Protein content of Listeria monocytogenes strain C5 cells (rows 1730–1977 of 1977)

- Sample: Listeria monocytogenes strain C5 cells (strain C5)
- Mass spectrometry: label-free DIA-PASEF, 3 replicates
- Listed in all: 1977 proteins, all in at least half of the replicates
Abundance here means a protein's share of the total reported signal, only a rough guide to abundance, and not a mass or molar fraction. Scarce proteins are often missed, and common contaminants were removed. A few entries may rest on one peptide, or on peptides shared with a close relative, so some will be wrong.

Molybdopterin molybdenumtransferase (lmo1042) [Q8Y875]: 35 ppm; Lmo1309 protein (lmo1309) [Q8Y7H1]: 35 ppm; Lmo0510 protein (lmo0510) [Q8Y9L7]: 35 ppm; Lmo1698 protein (lmo1698) [Q8Y6I6]: 35 ppm; Lmo2239 protein (lmo2239) [Q8Y537]: 35 ppm; Lmo0812 protein (lmo0812) [Q8Y8T2]: 35 ppm; Lmo2108 protein (lmo2108) [Q8Y5F6]: 35 ppm; Lmo2675 protein (lmo2675) [Q8Y403]: 34 ppm; Lmo1165 protein (lmo1165) [Q8Y7V4]: 34 ppm; Lmo2107 protein (lmo2107) [Q8Y5F7]: 34 ppm; Molybdenum cofactor biosynthesis protein B (lmo1048) [Q8Y869]: 34 ppm; Lmo1777 protein (lmo1777) [Q8Y6B4]: 34 ppm; Lmo2765 protein (lmo2765) [Q8Y3R8]: 34 ppm; Endonuclease III (nth) [Q8Y608]: 34 ppm; threonine-phosphate decarboxylase (cobD) [Q8Y7V0]: 34 ppm; Protein gp23 (lmo2280) [Q8Y4Z9]: 34 ppm; Lmo1720 protein (lmo1720) [Q8Y6G7]: 33 ppm; Lmo0546 protein (lmo0546) [Q8Y9I2]: 33 ppm; Heme A synthase (ctaA) [Q8Y5K2]: 33 ppm; Lmo1778 protein (lmo1778) [Q8Y6B3]: 33 ppm; Lmo0951 protein (lmo0951) [Q8Y8F3]: 33 ppm; L-threonine dehydratase (ilvA) [Q8Y5R5]: 33 ppm.
Flagellar biosynthetic protein FliP (lmo0676) [Q8Y958]: 33 ppm; Argininosuccinate synthase (argG) [Q8Y5H2]: 33 ppm; Lmo1997 protein (lmo1997) [Q8Y5Q9]: 33 ppm; Lmo2387 protein (lmo2387) [Q8Y4P8]: 33 ppm; Lmo2343 protein (lmo2343) [Q8Y4T9]: 32 ppm; Lmo0910 protein (lmo0910) [Q8Y8J1]: 32 ppm; Lmo2685 protein (lmo2685) [Q927F6]: 32 ppm; N-acetylglucosaminyldiphosphoundecaprenol N-acetyl-beta-D-mannosaminyltransferase (lmo2521) [Q8Y4C9]: 32 ppm; Lmo2214 protein (lmo2214) [Q8Y562]: 32 ppm; Permease IIC component (lmo2763) [Q926Y4]: 32 ppm; Lmo0590 protein (lmo0590) [Q8Y9E0]: 32 ppm; Sulfur carrier protein FdhD (fdhD) [Q8Y471]: 32 ppm; tRNA pseudouridine synthase A (truA) [Q8Y457]: 32 ppm; Lmo2721 protein (lmo2721) [Q8Y3W0]: 31 ppm; Lmo0713 protein (lmo0713) [Q8Y929]: 31 ppm; Lmo0688 protein (lmo0688) [Q8Y949]: 31 ppm; GbuB protein (gbuB) [Q7AP75]: 31 ppm; Lmo1153 protein (lmo1153) [Q8Y7W6]: 31 ppm; Lmo2383 protein (lmo2383) [Q928Q0]: 31 ppm; Lmo2326 protein (lmo2326) [Q8Y4V4]: 31 ppm; Lmo0966 protein (lmo0966) [Q8Y8D8]: 31 ppm; Lmo2441 protein (lmo2441) [Q8Y4J7]: 31 ppm.
Probable cadmium-transporting ATPase (lmo1853) [Q8Y647]: 31 ppm; Lmo1739 protein (lmo1739) [Q8Y6E8]: 31 ppm; Lmo1712 protein (lmo1712) [Q8Y6H4]: 30 ppm; Lmo1142 protein (lmo1142) [Q8Y7X7]: 30 ppm; DNA repair protein RecO (recO) [Q8Y752]: 30 ppm; Internalin B (inlB) [P0DQD2]: 30 ppm; Lmo0260 protein (lmo0260) [Q8YA95]: 30 ppm; Lmo2088 protein (lmo2088) [Q8Y5H4]: 30 ppm; Lmo0609 protein (lmo0609) [Q8Y9C3]: 30 ppm; CspD protein (cspD) [Q92AD0]: 30 ppm; Segregation and condensation protein A (scpA) [Q8Y5V4]: 30 ppm; tRNA(Met) cytidine acetate ligase (tmcAL) [Q8Y5L0]: 30 ppm; Lmo0371 protein (lmo0371) [Q8Y9Z6]: 30 ppm; Imidazole glycerol phosphate synthase subunit HisF (hisF) [Q8Y9G5]: 30 ppm; Putative 3-methyladenine DNA glycosylase (lmo0928) [P58621]: 30 ppm; Lmo2789 protein (lmo2789) [Q8Y3P5]: 30 ppm; Lmo0217 protein (lmo0217) [Q7AP90]: 29 ppm; Lmo2097 protein (lmo2097) [Q8Y5G6]: 29 ppm; Lmo2146 protein (lmo2146) [Q8Y5B9]: 29 ppm; Lmo0704 protein (lmo0704) [Q8Y937]: 29 ppm; Lmo1343 protein (lmo1343) [Q8Y7E0]: 29 ppm; Lmo0792 protein (lmo0792) [Q8Y8V0]: 29 ppm.
Flagellar hook-associated protein 1 (flgK) [Q8Y936]: 29 ppm; Lmo0359 protein (lmo0359) [Q8YA07]: 29 ppm; Cell wall protein Lmo2714 (lmo2714) [Q8Y3W5]: 29 ppm; Lmo0428 protein (lmo0428) [Q8Y9U2]: 29 ppm; Lmo2406 protein (lmo2406) [Q8Y4N0]: 29 ppm; 2-amino-4-hydroxy-6-hydroxymethyldihydropteridine diphosphokinase (folK) [Q8YAC0]: 28 ppm; Lmo1152 protein (lmo1152) [Q8Y7W7]: 28 ppm; Lmo0756 protein (lmo0756) [Q8Y8Y6]: 28 ppm; Dihydroorotate dehydrogenase B (NAD(+)), catalytic subunit (pyrD) [Q8Y667]: 28 ppm; Lmo1242 protein (lmo1242) [Q8Y7N2]: 28 ppm; Tyrosine recombinase XerC (xerC) [Q8Y7K0]: 28 ppm; Lmo0936 protein (lmo0936) [Q8Y8G8]: 28 ppm; Lmo1049 protein (lmo1049) [Q8Y868]: 28 ppm; Lmo2029 protein (lmo2029) [Q8Y5M8]: 28 ppm; tRNA uridine(34) hydroxylase (trhO) [Q8Y7A4]: 28 ppm; Lmo0646 protein (lmo0646) [Q8Y987]: 28 ppm; methylated-DNA--[protein]-cysteine S-methyltransferase (lmo0076) [Q8YAP1]: 28 ppm; Aspartyl/glutamyl-tRNA(Asn/Gln) amidotransferase subunit C (gatC) [P58817]: 28 ppm; CbiK protein (cbiK) [Q8Y7R9]: 27 ppm; Lmo2382 protein (lmo2382) [Q8Y4Q2]: 27 ppm; Lmo2795 protein (lmo2795) [Q8Y3P0]: 27 ppm; PduQ protein (pduQ) [Q8Y7U8]: 27 ppm.
Ethanolamine ammonia-lyase large subunit (eutB) [Q8Y7U5]: 27 ppm; Uridine kinase (udk) [Q8Y727]: 27 ppm; Lmo2845 protein (lmo2845) [Q8Y3J0]: 27 ppm; Lmo0528 protein (lmo0528) [Q8Y9J9]: 27 ppm; Lmo0108 protein (lmo0108) [Q8YAL0]: 27 ppm; Histidinol dehydrogenase (hisD) [Q8Y9G1]: 27 ppm; precorrin-2 dehydrogenase (lmo1141) [Q8Y7X8]: 27 ppm; Permease IIC component (lmo0373) [Q8Y9Z4]: 26 ppm; Holliday junction resolvase RecU (recU) [Q8Y611]: 26 ppm; UPF0398 protein lmo1889 (lmo1889) [Q8Y613]: 26 ppm; ComE operon protein 2 (comEB) [Q8Y739]: 26 ppm; Lmo2479 protein (lmo2479) [Q8Y4G5]: 26 ppm; Lmo0917 protein (lmo0917) [Q8Y8I5]: 26 ppm; Lmo2745 protein (lmo2745) [Q8Y3T6]: 26 ppm; Cobyrinate a,c-diamide synthase (cbiA) [Q8Y7T0]: 26 ppm; Lmo2588 protein (lmo2588) [Q8Y467]: 26 ppm; Lmo0684 protein (lmo0684) [Q8Y951]: 26 ppm; Ascorbate-specific PTS system EIIA component (lmo2099) [Q8Y5G4]: 26 ppm; Putaive secreted, lysin rich protein (lmo0303) [Q8YA58]: 26 ppm; Small ribosomal subunit protein uS14A (rpsN) [Q8Y620]: 26 ppm; UPF0344 protein lmo2265 (lmo2265) [Q8Y513]: 26 ppm; Lmo2100 protein (lmo2100) [Q8Y5G3]: 26 ppm.
Lmo1244 protein (lmo1244) [Q8Y7N0]: 26 ppm; Lmo1865 protein (lmo1865) [Q8Y635]: 25 ppm; Lmo1400 protein (lmo1400) [Q8Y792]: 25 ppm; Lmo2007 protein (lmo2007) [Q8Y5P9]: 25 ppm; Lmo1976 protein (lmo1976) [Q8Y5S9]: 25 ppm; Histidinol-phosphatase (hisJ) [Q8Y9F8]: 25 ppm; CbiH protein (cbiH) [Q8Y7S2]: 25 ppm; Lmo2260 protein (lmo2260) [Q8Y518]: 25 ppm; Lmo2734 protein (lmo2734) [Q8Y3U7]: 24 ppm; Uncharacterized Nudix hydrolase lmo0368 (lmo0368) [Q8Y9Z9]: 24 ppm; Lmo0784 protein (lmo0784) [Q8Y8V8]: 24 ppm; 4-hydroxy-3-methylbut-2-enyl diphosphate reductase (ispH) [P58676]: 24 ppm; Lmo2827 protein (lmo2827) [Q8Y3K8]: 24 ppm; UPF0337 protein lmo2158 (lmo2158) [Q929L4]: 24 ppm; Protein gp8 (lmo2295) [Q8Y4Y4]: 24 ppm; Lmo1024 protein (lmo1024) [Q8Y891]: 24 ppm; Lmo2760 protein (lmo2760) [Q8Y3S2]: 24 ppm; Imidazole glycerol phosphate synthase subunit HisH (hisH) [Q8Y9G3]: 24 ppm; Lmo2378 protein (lmo2378) [Q8Y4Q6]: 24 ppm; Lmo1391 protein (lmo1391) [Q8Y799]: 24 ppm; Lmo0295 protein (lmo0295) [Q8YA64]: 24 ppm; Lmo1159 protein (lmo1159) [Q8Y7W0]: 24 ppm.
CCA-adding enzyme (cca) [Q8Y5Z8]: 24 ppm; Lmo0715 protein (lmo0715) [Q8Y927]: 23 ppm; Lmo2580 protein (lmo2580) [Q8Y475]: 23 ppm; Lmo2161 protein (lmo2161) [Q8Y5A7]: 23 ppm; Lmo0939 protein (lmo0939) [Q8Y8G5]: 23 ppm; DNA 5'-3' helicase (lmo0157) [Q8YAG9]: 23 ppm; Lmo0113 protein (lmo0113) [Q8YAK5]: 23 ppm; Lmo1909 protein (lmo1909) [Q8Y5Z4]: 23 ppm; Lmo2493 protein (lmo2493) [Q8Y4F1]: 23 ppm; Lmo2044 protein (lmo2044) [Q8Y5L4]: 23 ppm; cysteine-S-conjugate beta-lyase (lmo1679) [Q8Y6K5]: 22 ppm; Lmo2781 protein (lmo2781) [Q8Y3Q3]: 22 ppm; Lmo2143 protein (lmo2143) [Q8Y5C2]: 22 ppm; Lmo0822 protein (lmo0822) [Q8Y8S2]: 22 ppm; Lmo0502 protein (lmo0502) [Q8Y9M4]: 22 ppm; Uroporphyrinogen-III C-methyltransferase (lmo1201) [Q8Y7S0]: 22 ppm; phosphoenolpyruvate--glycerone phosphotransferase (lmo0347) [Q8YA19]: 22 ppm; Lmo2761 protein (lmo2761) [Q8Y3S1]: 22 ppm; Lmo2567 protein (lmo2567) [Q8Y488]: 22 ppm; Lmo0408 protein (lmo0408) [Q8Y9W1]: 22 ppm; L-threonine kinase (lmo1170) [Q8Y7U9]: 22 ppm; 3-isopropylmalate dehydratase large subunit (leuC) [Q8Y5R7]: 22 ppm.
Lmo0757 protein (lmo0757) [Q8Y8Y5]: 22 ppm; Ascorbate-specific PTS system EIIC component (lmo2649) [Q8Y426]: 21 ppm; Probable peptidoglycan glycosyltransferase FtsW (lmo1071) [Q8Y847]: 21 ppm; Lmo1035 protein (lmo1035) [Q8Y882]: 21 ppm; Lmo0679 protein (lmo0679) [Q8Y955]: 21 ppm; Lmo0657 protein (lmo0657) [Q8Y976]: 21 ppm; Lmo0430 protein (lmo0430) [Q8Y9U0]: 21 ppm; Lmo2492 protein (lmo2492) [Q8Y4F2]: 21 ppm; Lmo2835 protein (lmo2835) [Q8Y3K0]: 21 ppm; Lmo0875 protein (lmo0875) [Q8Y8M2]: 21 ppm; Lmo0032 protein (lmo0032) [Q8YAT1]: 21 ppm; Lmo1625 protein (lmo1625) [Q8Y6Q9]: 21 ppm; Lmo0655 protein (lmo0655) [Q8Y978]: 21 ppm; Lmo0769 protein (lmo0769) [Q8Y8X3]: 21 ppm; Lmo1736 protein (lmo1736) [Q8Y6F1]: 21 ppm; Lmo0940 protein (lmo0940) [Q8Y8G4]: 21 ppm; Putative membrane protein (lmo0559) [Q8Y9G9]: 20 ppm; Lmo1154 protein (lmo1154) [Q8Y7W5]: 20 ppm; 5-dehydro-2-deoxygluconokinase (iolC) [Q8Y9Y2]: 20 ppm; Lmo2240 protein (lmo2240) [Q8Y536]: 20 ppm; Lmo2301 protein (lmo2301) [Q8Y4X8]: 20 ppm; Lmo2796 protein (lmo2796) [Q8Y3N9]: 20 ppm.
Lmo1701 protein (lmo1701) [Q8Y6I3]: 20 ppm; Probable nitronate monooxygenase (lmo2170) [Q8Y599]: 20 ppm; Probable triosephosphate isomerase 2 (tpiA2) [Q8YA20]: 20 ppm; Lmo2813 protein (lmo2813) [Q8Y3M2]: 19 ppm; Cell wall protein Lmo0880 (lmo0880) [Q8Y8L7]: 19 ppm; Lmo1151 protein (lmo1151) [Q8Y7W8]: 19 ppm; Lmo2771 protein (lmo2771) [Q8Y3R2]: 19 ppm; Lmo2851 protein (lmo2851) [Q8Y3I5]: 19 ppm; 3'-phosphate/5'-hydroxy nucleic acid ligase (lmo0257) [Q8YA97]: 19 ppm; Metal (Zinc) transport protein (ABC transporter,permease protein) (zurM) [Q8Y758]: 18 ppm; Lmo0868 protein (lmo0868) [Q8Y8M8]: 18 ppm; Malonate-semialdehyde dehydrogenase (iolA) [Q8Y9Y4]: 18 ppm; Molybdopterin synthase sulfur carrier subunit (lmo1045) [Q8Y872]: 18 ppm; UPF0309 protein lmo0025 (lmo0025) [Q8YAT8]: 18 ppm; Phosphate-binding protein (lmo2499) [Q8Y4E7]: 18 ppm; Sucrose phosphorylase (lmo2840) [Q8Y3J5]: 18 ppm; Lmo0526 protein (lmo0526) [Q8Y9K1]: 18 ppm; Ethanolamine ammonia-lyase small subunit (eutC) [Q8Y7U4]: 18 ppm; Lmo2733 protein (lmo2733) [Q8Y3U8]: 17 ppm; Lmo0126 protein (lmo0126) [Q8YAJ8]: 17 ppm; Lmo0986 protein (lmo0986) [Q8Y8C2]: 17 ppm; Lmo1761 protein (lmo1761) [Q8Y6C7]: 17 ppm.
LmaD protein (lmaD) [Q7AP96]: 17 ppm; Lmo2070 protein (lmo2070) [Q8Y5J1]: 17 ppm; Lmo1166 protein (lmo1166) [Q8Y7V3]: 17 ppm; Lmo0400 protein (lmo0400) [Q8Y9W9]: 16 ppm; dTDP-4-dehydrorhamnose reductase (lmo1084) [Q8Y834]: 16 ppm; Lmo1500 protein (lmo1500) [Q8Y724]: 16 ppm; Cobalt-precorrin-5B C(1)-methyltransferase (cbiD) [Q8Y7S7]: 16 ppm; Lmo0945 protein (lmo0945) [Q8Y8F9]: 16 ppm; Lmo1143 protein (lmo1143) [Q8Y7X6]: 16 ppm; Acetate kinase 2 (ackA2) [Q8Y7V1]: 16 ppm; Lmo0698 protein (lmo0698) [Q8Y943]: 16 ppm; Lmo0100 protein (lmo0100) [Q8YAL8]: 15 ppm; Lmo0407 protein (lmo0407) [Q8Y9W2]: 15 ppm; Lmo1419 protein (lmo1419) [Q8Y777]: 15 ppm; Lmo0077 protein (lmo0077) [Q8YAP0]: 15 ppm; Ferredoxin--NADP reductase 1 (lmo1961) [Q8Y5U4]: 15 ppm; Lmo1528 protein (lmo1528) [Q8Y702]: 14 ppm; Uncharacterized lipoprotein Lmo0207 (lmo0207) [P33385]: 14 ppm; Lmo2246 protein (lmo2246) [Q8Y530]: 14 ppm; Lmo0752 protein (lmo0752) [Q8Y8Z0]: 14 ppm; Lmo2377 protein (lmo2377) [Q8Y4Q7]: 14 ppm; Peptidoglycan O-acetyltransferase OatA (oatA) [Q8Y7I6]: 13 ppm.
Lmo0450 protein (lmo0450) [Q8Y9S3]: 13 ppm; 5-deoxy-glucuronate isomerase (iolB) [Q8Y9Y3]: 13 ppm; Lmo2227 protein (lmo2227) [Q8Y549]: 13 ppm; Lmo2000 protein (lmo2000) [Q8Y5Q6]: 12 ppm; dTDP-glucose 4,6-dehydratase (lmo1083) [Q8Y835]: 12 ppm; Lmo2595 protein (lmo2595) [Q8Y460]: 12 ppm; Lmo0296 protein (lmo0296) [Q8YA63]: 12 ppm; Lmo1307 protein (lmo1307) [Q8Y7H3]: 12 ppm; Lmo2062 protein (lmo2062) [Q8Y5J8]: 12 ppm; Lmo1179 protein (lmo1179) [Q8Y7U1]: 11 ppm; Transport permease protein (lmo1074) [Q8Y844]: 11 ppm; Lmo1943 protein (lmo1943) [Q8Y5W2]: 10 ppm; Lmo1733 protein (lmo1733) [Q8Y6F4]: 10 ppm; Lmo1080 protein (lmo1080) [Q8Y838]: 10 ppm; histidine kinase (lmo2679) [Q8Y3Z9]: 10 ppm; 3D-(3,5/4)-trihydroxycyclohexane-1,2-dione hydrolase (iolD) [Q8Y9Y1]: 9.9 ppm; Multidrug export protein MepA (lmo2087) [Q8Y5H5]: 9 ppm; Lmo2435 protein (lmo2435) [Q8Y4K3]: 8.8 ppm; Lmo2356 protein (lmo2356) [Q8Y4S6]: 8.2 ppm; Lmo1734 protein (lmo1734) [Q8Y6F3]: 8.2 ppm; Lmo2843 protein (lmo2843) [Q8Y3J2]: 8.2 ppm; Lmo2162 protein (lmo2162) [Q8Y5A6]: 8 ppm.
Lmo0543 protein (lmo0543) [Q8Y9I5]: 7.4 ppm; OpuCD protein (opuCD) [Q7AP68]: 6.9 ppm; Lmo0596 protein (lmo0596) [Q8Y9D4]: 6.8 ppm; Manganese transport system membrane protein MntC (mntC) [Q8Y652]: 6.3 ppm; CbiG protein (cbiG) [Q8Y7S3]: 4.9 ppm; CbiL protein (cbiL) [Q8Y7R8]: 3 ppm.